Title: putative 2-oxoglutarate dehydrogenase e1 component, mitochondrial precursor (TGGT1_244200) in Toxoplasma gondii

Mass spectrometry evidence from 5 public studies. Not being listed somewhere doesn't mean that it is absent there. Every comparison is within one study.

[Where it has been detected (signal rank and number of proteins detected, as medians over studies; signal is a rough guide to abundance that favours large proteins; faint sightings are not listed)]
• tachyzoites | #290 of 4400 (3 studies, 94 to 290)
• cultured cells | #300 of 2600 (1 study)

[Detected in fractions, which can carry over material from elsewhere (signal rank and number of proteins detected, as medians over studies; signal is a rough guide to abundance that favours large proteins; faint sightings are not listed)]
• tachyzoites, cytoskeleton | #210 of 980 (1 study)